# Protein content of platelets from the blood of neutrophil-depleted mice (1 to 244 of 3917)

Platelets were purified from citrated blood of C57BL/6J mice whose neutrophils had been depleted. The study used them as a comparison for migrasomes, small membrane-bound vesicles that migrating neutrophils leave behind in the circulation and that it proposes take part in blood clotting. Platelets are anucleate cell fragments built around an actin–tubulin cytoskeleton and adhesion receptors that let them stick to injured vessel walls.

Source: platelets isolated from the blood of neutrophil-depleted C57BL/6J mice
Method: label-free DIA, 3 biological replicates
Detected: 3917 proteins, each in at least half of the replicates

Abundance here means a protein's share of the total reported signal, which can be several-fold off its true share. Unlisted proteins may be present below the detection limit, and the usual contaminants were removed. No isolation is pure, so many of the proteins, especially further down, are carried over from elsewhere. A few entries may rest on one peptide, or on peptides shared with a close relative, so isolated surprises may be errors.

rank	gene	protein	abundance (ppm)	annotated in
1	Actb	Actin, cytoplasmic 1	90000	cytoplasm and cytoskeleton
2	Tuba4a	Tubulin alpha-4A chain	25000	cytoplasm and cytoskeleton
3	Eef1a1	Elongation factor 1-alpha 1	14000	cytoplasm and nucleus
4	Gapdh	Glyceraldehyde-3-phosphate dehydrogenase	14000	cytoplasm and cytosol
5	Rap1a	Ras-related protein Rap-1A	13000	cell membrane and cell junction
6	Myh9	Myosin-9	12000	cytoplasm and cytoskeleton
7	Actbl2	Beta-actin-like protein 2	12000	cytoplasm and cytoskeleton
8	Atp5f1b	ATP synthase F(1) complex catalytic subunit beta, mitochondrial	11000	mitochondrion
9	Tln1	Talin-1	11000	cell projection and ruffle membrane
10	Tubb4b	Tubulin beta-4B chain	10000	cytoplasm and cytoskeleton
11	Gp1bb	Platelet glycoprotein Ib beta chain	9300	membrane
12	Myl6	Myosin light polypeptide 6	9100	
13	Fgg	Fibrinogen gamma chain	8800	secreted
14	Itga2b	Integrin alpha-IIb	8200	membrane
15	Fga	Fibrinogen alpha chain	7700	secreted
16	Alb	Albumin	7700	secreted
17	Pkm	Pyruvate kinase PKM	7300	cytoplasm and nucleus
18	Cct3	T-complex protein 1 subunit gamma	6700	cytoplasm
19	Flna	Filamin-A	6500	cytoplasm and cell cortex
20	Tpm1	Tropomyosin alpha-1 chain	6300	cytoplasm and cytoskeleton
21	Wdr1	WD repeat-containing protein 1	6300	cytoplasm and cytoskeleton
22	Tuba1a	Tubulin alpha-1A chain	6300	cytoplasm and cytoskeleton
23	Gp1ba	Platelet glycoprotein Ib alpha chain	6100	membrane
24	Vwf	von Willebrand factor	5700	secreted and extracellular space
25	Atp5f1a	ATP synthase F(1) complex subunit alpha, mitochondrial	5600	mitochondrion and cell membrane
26	Aldh2	Aldehyde dehydrogenase, mitochondrial	5400	mitochondrion
27	Tubb1	Tubulin beta-1 chain	5100	cytoplasm and cytoskeleton
28	Hspa8	Heat shock cognate 71 kDa protein	5100	cytoplasm and melanosome
29	Thbs1	Thrombospondin-1	5100	secreted and cell surface
30	Coro1a	Coronin-1A	5000	cytoplasm and cytoskeleton
31	Gsn	Gelsolin	4800	cytoplasm and cytoskeleton
32	Ywhaz	14-3-3 protein zeta/delta	4800	cytoplasm and melanosome
33	Vcl	Vinculin	4800	cell membrane and cell junction
34	Fgb	Fibrinogen beta chain	4800	secreted
35	Tpm4	Tropomyosin alpha-4 chain	4600	cytoplasm and cytoskeleton
36	Fermt3	Fermitin family homolog 3	4500	cell projection and podosome
37	Mif	Macrophage migration inhibitory factor	4500	secreted and cytoplasm
38	Pdia3	Protein disulfide-isomerase A3	4100	endoplasmic reticulum and melanosome
39	Itgb3	Integrin beta-3	4100	cell membrane and cell projection
40	Zyx	Zyxin	4100	cytoplasm and cytoskeleton
41	Rac1	Ras-related C3 botulinum toxin substrate 1	4100	cell membrane and melanosome
42	Actn1	Alpha-actinin-1	4000	cytoplasm and cytoskeleton
43	Anxa5	Annexin A5	4000	
44	Tagln2	Transgelin-2	3900	
45	Gp5	Platelet glycoprotein V	3500	membrane
46	Alox5ap	Arachidonate 5-lipoxygenase-activating protein	3500	nucleus and endoplasmic reticulum
47	Prdx1	Peroxiredoxin-1	3500	cytoplasm
48	Pf4	Platelet factor 4	3500	secreted
49	Sord	Sorbitol dehydrogenase	3400	mitochondrion and cell projection
50	Ppia	Peptidyl-prolyl cis-trans isomerase A	3200	cytoplasm and secreted
51	Myl12b	Myosin regulatory light chain 12B	3200	
52	Ywhag	14-3-3 protein gamma	3100	cytoplasm and cytosol
53	Ilk	Scaffold protein ILK	3100	cell junction and focal adhesion
54	Plek	Pleckstrin	3100	
55	Ldha	L-lactate dehydrogenase A chain	3100	cytoplasm
56	Prdx6	Peroxiredoxin-6	3000	cytoplasm and lysosome
57	Calr	Calreticulin	3000	endoplasmic reticulum and cytoplasm
58	Yes1	Tyrosine-protein kinase Yes	3000	cell membrane and cytoplasm
59	Acta2/Actg2	Actin, aortic smooth muscle	2800	cytoplasm and cytoskeleton
60	Serpina1a	Alpha-1-antitrypsin 1-1	2700	secreted
61	Nme2	Nucleoside diphosphate kinase B	2700	cytoplasm and cell projection
62	Hsp90b1	Endoplasmin	2700	endoplasmic reticulum and sarcoplasmic reticulum lumen
63	Asap2	Arf-GAP with SH3 domain, ANK repeat and PH domain-containing protein 2	2600	cytoplasm and Golgi
64	Eno1	Alpha-enolase	2600	cytoplasm and cell membrane
65	Cap1	Adenylyl cyclase-associated protein 1	2600	cell membrane
66	Hba	Hemoglobin subunit alpha	2500	
67	Calm1/Calm2/Calm3	Calmodulin-1	2500	cytoplasm and cytoskeleton
68	Cotl1	Coactosin-like protein	2400	cytoplasm and cytoskeleton
69	Serpinb1a	Leukocyte elastase inhibitor A	2400	secreted and cytoplasm
70	Hsp90ab1	Heat shock protein HSP 90-beta	2400	cytoplasm and melanosome
71	Rida	2-iminobutanoate/2-iminopropanoate deaminase	2300	cytoplasm and nucleus
72	Rdx	Radixin	2200	cell membrane and cytoplasm
73	Capza1	F-actin-capping protein subunit alpha-1	2200	cytoplasm and cytoskeleton
74	Mdh2	Malate dehydrogenase, mitochondrial	2200	mitochondrion
75	Rab11b	Ras-related protein Rab-11B	2200	recycling endosome membrane and cytoplasmic vesicle
76	Hspe1	10 kDa heat shock protein, mitochondrial	2200	mitochondrion
77	Cavin2	Caveolae-associated protein 2	2200	cytoplasm and cytosol
78	Myl9	Myosin regulatory light polypeptide 9	2100	cytoplasm and cytoskeleton
79	Pzp	Pregnancy zone protein	2000	secreted
80	Parvb	Beta-parvin	2000	cell junction and focal adhesion
81	Hbb-b1	Hemoglobin subunit beta-1	2000	
82	Tf	Serotransferrin	2000	secreted
83	Dars1	Aspartate--tRNA ligase, cytoplasmic	2000	cytoplasm
84	Hbb-y	Hemoglobin subunit epsilon-Y2	1900	
85	Alox12	Polyunsaturated fatty acid lipoxygenase ALOX12	1900	cytoplasm and cytosol
86	Ywhah	14-3-3 protein eta	1900	cytoplasm
87	Aldoa	Fructose-bisphosphate aldolase A	1800	cytoplasm and myofibril
88	Ehd4	EH domain-containing protein 4	1800	early endosome membrane and recycling endosome membrane
89	Capzb	F-actin-capping protein subunit beta	1800	cytoplasm and cytoskeleton
90	Arpc3	Actin-related protein 2/3 complex subunit 3	1800	cytoplasm and cytoskeleton
91	Hsp90aa1	Heat shock protein HSP 90-alpha	1800	nucleus and cytoplasm
92	Pgk1	Phosphoglycerate kinase 1	1700	cytoplasm and cytosol
93	Cd9	CD9 antigen	1700	cell membrane and membrane
94	Snx4	Sorting nexin-4	1700	early endosome and early endosome membrane
95	Slc25a4	ADP/ATP translocase 1	1700	mitochondrion and membrane
96	Slc25a5	ADP/ATP translocase 2	1700	mitochondrion and membrane
97	Tpi1	Triosephosphate isomerase	1600	cytoplasm
98	Cnn2	Calponin-2	1500	
99	Rab27b	Ras-related protein Rab-27B	1500	membrane and late endosome
100	Eef1d	Elongation factor 1-delta	1500	nucleus
101	Rap1b	Ras-related protein Rap-1b	1500	cell membrane and cytoplasm
102	Pdlim1	PDZ and LIM domain protein 1	1500	cytoplasm and cytoskeleton
103	Treml1	Trem-like transcript 1 protein	1500	cell membrane and cytoplasm
104	Arpc4	Actin-related protein 2/3 complex subunit 4	1400	cytoplasm and cytoskeleton
105	Cct5	T-complex protein 1 subunit epsilon	1400	cytoplasm and cytoskeleton
106	Tkt	Transketolase	1400	
107	Capn2	Calpain-2 catalytic subunit	1400	cytoplasm and cell membrane
108	P4hb	Protein disulfide-isomerase	1400	endoplasmic reticulum and melanosome
109	Tubb2a	Tubulin beta-2A chain	1400	cytoplasm and cytoskeleton
110	Tbxas1	Thromboxane-A synthase	1300	endoplasmic reticulum
111	Ppie	Peptidyl-prolyl cis-trans isomerase E	1300	nucleus
112	Mmrn1	Multimerin-1	1300	secreted
113	Hspa5	Endoplasmic reticulum chaperone BiP	1300	endoplasmic reticulum and melanosome
114	Hk1	Hexokinase-1	1300	mitochondrion and cytoplasm
115	Pfn1	Profilin-1	1300	cytoplasm and cytoskeleton
116	Actr3	Actin-related protein 3	1300	cytoplasm and cytoskeleton
117	F13a1	Coagulation factor XIII A chain	1300	cytoplasm and secreted
118	Ran	GTP-binding nuclear protein Ran	1300	nucleus and cytoplasm
119	Eif4a1	Eukaryotic initiation factor 4A-I	1300	cytoplasm and perinuclear region
120	Rab27a	Ras-related protein Rab-27A	1300	membrane and melanosome
121	H2-K1	H-2 class I histocompatibility antigen, K-B alpha chain	1200	membrane
122	Lyz2	Lysozyme C-2	1200	secreted
123	Add1	Alpha-adducin	1200	cytoplasm and cytoskeleton
124	Arpc5	Actin-related protein 2/3 complex subunit 5	1200	cytoplasm and cytoskeleton
125	Ppib	Peptidyl-prolyl cis-trans isomerase B	1200	endoplasmic reticulum and melanosome
126	Clic1	Chloride intracellular channel protein 1	1200	nucleus and cytoplasm
127	Akr1b1	Aldo-keto reductase family 1 member B1	1200	cytoplasm
128	Ephb2/Epha7	Ephrin type-B receptor 2	1200	cell membrane and cell projection
129	Slc2a3	Solute carrier family 2, facilitated glucose transporter member 3	1200	cell membrane and perikaryon
130	Txn	Thioredoxin	1200	nucleus and cytoplasm
131	Prdx5	Peroxiredoxin-5, mitochondrial	1100	mitochondrion and cytoplasm
132	Mpig6b	Megakaryocyte and platelet inhibitory receptor G6b	1100	cell membrane
133	Gdi2	Rab GDP dissociation inhibitor beta	1100	cytoplasm and membrane
134	Vcp	Transitional endoplasmic reticulum ATPase	1100	cytoplasm and cytosol
135	Coro1b	Coronin-1B	1100	cytoplasm and cytoskeleton
136	Canx	Calnexin	1100	endoplasmic reticulum and mitochondrion
137	Hpx	Hemopexin	1100	secreted
138	Usp5	Ubiquitin carboxyl-terminal hydrolase 5	1000	cytoplasm and stress granule
139	Lamp2	Lysosome-associated membrane glycoprotein 2	1000	lysosome and endosome membrane
140	Psme1	Proteasome activator complex subunit 1	1000	
141	Cltc	Clathrin heavy chain 1	1000	cytoplasmic vesicle membrane and membrane
142	Apoa1	Apolipoprotein A-I	1000	secreted
143	Pros1	Vitamin K-dependent protein S	1000	secreted
144	Cfl2	Cofilin-2	1000	nucleus and cytoplasm
145	Hspd1	60 kDa heat shock protein, mitochondrial	1000	mitochondrion
146	Isg15	Ubiquitin-like protein ISG15	1000	cytoplasm and secreted
147	Abracl	Costars family protein ABRACL	1000	
148	Wdr41	WD repeat-containing protein 41	990	cytoplasm
149	B2m	Beta-2-microglobulin	990	secreted
150	Ppp1ca	Serine/threonine-protein phosphatase PP1-alpha catalytic subunit	980	cytoplasm and nucleus
151	Pygb	Glycogen phosphorylase, brain form	970	
152	Cyb5r3	NADH-cytochrome b5 reductase 3	960	endoplasmic reticulum and mitochondrion
153	F5	Coagulation factor V	960	secreted
154	Pls1	Plastin-1	960	cytoplasm and cell projection
155	Lgalsl	Galectin-related protein	950	
156	Gypc	Glycophorin-C	950	cell membrane
157	Ptges3	Prostaglandin E synthase 3	950	cytoplasm
158	P2rx1	P2X purinoceptor 1	930	cell membrane
159	Arf1	ADP-ribosylation factor 1	930	Golgi and synapse
160	Mapre2	Microtubule-associated protein RP/EB family member 2	930	cytoplasm and cytoskeleton
161	Slc25a3	Solute carrier family 25 member 3	920	mitochondrion
162	Vdac2	Non-selective voltage-gated ion channel VDAC2	920	mitochondrion and membrane
163	Atic	Bifunctional purine biosynthesis protein ATIC	910	cytoplasm and cytosol
164	Arhgdib	Rho GDP-dissociation inhibitor 2	910	cytoplasm and cytosol
165	Mapre1	Microtubule-associated protein RP/EB family member 1	910	cytoplasm and cytoskeleton
166	Ehd1	EH domain-containing protein 1	910	recycling endosome membrane and early endosome membrane
167	Eef1b	Elongation factor 1-beta	900	
168	F2rl3	Proteinase-activated receptor 4	900	cell membrane
169	Gsto1	Glutathione S-transferase omega-1	880	cytoplasm and cytosol
170	Atp5pd	ATP synthase peripheral stalk subunit d, mitochondrial	870	mitochondrion
171	Cd47	Leukocyte surface antigen CD47	870	cell membrane
172	Vasp	Vasodilator-stimulated phosphoprotein	860	cytoplasm and cytoskeleton
173	Ppp1cc	Serine/threonine-protein phosphatase PP1-gamma catalytic subunit	860	cytoplasm and nucleus
174	Anxa7	Annexin A7	860	
175	Stom	Stomatin	860	cell membrane and cytoplasm
176	Pnp	Purine nucleoside phosphorylase	850	cytoplasm
177	Rasgrp2	RAS guanyl-releasing protein 2	850	cytoplasm and cytosol
178	Lcp2	Lymphocyte cytosolic protein 2	850	cytoplasm
179	Gpi	Glucose-6-phosphate isomerase	840	cytoplasm and secreted
180	Ckb	Creatine kinase B-type	830	cytoplasm and cytosol
181	Prdx2	Peroxiredoxin-2	810	cytoplasm
182	Ehmt1/Ehmt2	Histone-lysine N-methyltransferase EHMT1	800	nucleus and chromosome
183	Hook2	Protein Hook homolog 2	800	cytoplasm and cytoskeleton
184	Gp9	Platelet glycoprotein IX	790	membrane
185	Derl1	Derlin-1	790	endoplasmic reticulum
186	Slc14a1	Urea transporter 1	790	cell membrane and basolateral cell membrane
187	Atp5if1	ATPase inhibitor, mitochondrial	770	mitochondrion
188	Rab7a	Ras-related protein Rab-7a	770	cytoplasmic vesicle and phagosome membrane
189	Pgls	6-phosphogluconolactonase	760	cytoplasm
190	Itga6	Integrin alpha-6	750	cell membrane
191	Sptbn1	Spectrin beta chain, non-erythrocytic 1	750	cytoplasm and cytoskeleton
192	Bin2	Bridging integrator 2	750	cytoplasm and cell projection
193	Tpm3	Tropomyosin alpha-3 chain	750	cytoplasm and cytoskeleton
194	Msn	Moesin	740	cell membrane and cytoplasm
195	Pabpc1	Polyadenylate-binding protein 1	730	cytoplasm and stress granule
196	Ehd3	EH domain-containing protein 3	730	recycling endosome membrane and cell membrane
197	Itga2	Integrin alpha-2	730	membrane
198	Dusp3	Dual specificity protein phosphatase 3	720	nucleus and cytoplasm
199	Ywhae	14-3-3 protein epsilon	720	nucleus and cytoplasm
200	Vdac1	Non-selective voltage-gated ion channel VDAC1	720	mitochondrion and cell membrane
201	Ca2	Carbonic anhydrase 2	720	cytoplasm and cell membrane
202	Rps27a	Ubiquitin-ribosomal protein eS31 fusion protein	710	cytoplasm and nucleus
203	Tuba8	Tubulin alpha-8 chain	710	cytoplasm and cytoskeleton
204	Acta1	Actin, alpha skeletal muscle	710	cytoplasm and cytoskeleton
205	Actr2	Actin-related protein 2	710	cytoplasm and cytoskeleton
206	Skap2	Src kinase-associated phosphoprotein 2	710	cytoplasm
207	Tmod3	Tropomodulin-3	700	cytoplasm and cytoskeleton
208	Dstn	Destrin	700	
209	Ube2n	Ubiquitin-conjugating enzyme E2 N	700	nucleus and cytoplasm
210	Adam10	Disintegrin and metalloproteinase domain-containing protein 10	690	cell membrane and Golgi
211	F10	Coagulation factor X	690	secreted
212	Hyou1	Hypoxia up-regulated protein 1	690	endoplasmic reticulum
213	Rab6a	Ras-related protein Rab-6A	690	Golgi and cytoplasmic vesicle
214	Stim1	Stromal interaction molecule 1	680	cell membrane and endoplasmic reticulum
215	Gnaq	Guanine nucleotide-binding protein G(q) subunit alpha	680	cell membrane and Golgi
216	Dlst	Dihydrolipoyllysine-residue succinyltransferase component of 2-oxoglutarate dehydrogenase complex, mitochondrial	680	mitochondrion and nucleus
217	Idh1	Isocitrate dehydrogenase [NADP] cytoplasmic	680	cytoplasm and cytosol
218	Mug1	Murinoglobulin-1	670	secreted
219	Ctla2a	Protein CTLA-2-alpha	670	secreted
220	Eml2	Echinoderm microtubule-associated protein-like 2	670	cytoplasm and cytoskeleton
221	Gnb1	Guanine nucleotide-binding protein G(I)/G(S)/G(T) subunit beta-1	670	
222	Snca	Alpha-synuclein	670	cytoplasm and membrane
223	Rab26	Ras-related protein Rab-26	660	cytoplasmic vesicle and secretory vesicle membrane
224	Atp2a3	Sarcoplasmic/endoplasmic reticulum calcium ATPase 3	660	endoplasmic reticulum and sarcoplasmic reticulum membrane
225	Cycs	Cytochrome c, somatic	650	mitochondrion
226	Tubb5	Tubulin beta-5 chain	650	cytoplasm and cytoskeleton
227	Arpc1b	Actin-related protein 2/3 complex subunit 1B	650	cytoplasm and cytoskeleton
228	Fhl1	Four and a half LIM domains protein 1	650	cytoplasm and nucleus
229	Wsb2	WD repeat and SOCS box-containing protein 2	640	
230	Twf1	Twinfilin-1	640	cytoplasm and cytoskeleton
231	Snd1	Staphylococcal nuclease domain-containing protein 1	640	cytoplasm and nucleus
232	Ppif	Peptidyl-prolyl cis-trans isomerase F, mitochondrial	640	mitochondrion
233	Cfl1	Cofilin-1	640	nucleus and cytoplasm
234	Gpx4	Phospholipid hydroperoxide glutathione peroxidase GPX4	640	mitochondrion and cytoplasm
235	Rab5a	Ras-related protein Rab-5A	630	cell membrane and early endosome membrane
236	Clu	Clusterin	620	secreted and nucleus
237	Ddost	Dolichyl-diphosphooligosaccharide--protein glycosyltransferase 48 kDa subunit	620	endoplasmic reticulum
238	Eef1g	Elongation factor 1-gamma	620	
239	Erp29	Endoplasmic reticulum resident protein 29	620	endoplasmic reticulum and melanosome
240	Atox1	Copper transport protein ATOX1	620	
241	Ralb	Ras-related protein Ral-B	620	cell membrane and midbody
242	Sptan1	Spectrin alpha chain, non-erythrocytic 1	610	cytoplasm and cytoskeleton
243	Vdac3	Non-selective voltage-gated ion channel VDAC3	610	mitochondrion and membrane
244	Sh3bgrl3	SH3 domain-binding glutamic acid-rich-like protein 3	600	cytoplasm and cytosol

Classic platelet proteins rank near the top: the glycoprotein Ib–V complex (Gp1ba, Gp1bb, Gp5), integrin αIIb/β3 (Itga2b, Itgb3), the marginal-band tubulin Tubb1, von Willebrand factor and thrombospondin-1. Alongside them sit the cytoskeletal and adhesion machinery platelets use to spread and form aggregates, including talin-1, kindlin-3 (Fermt3), vinculin, filamin-A and non-muscle myosin-9. Fibrinogen is partly stored in platelet α-granules, but albumin most likely reflects plasma carried over during isolation.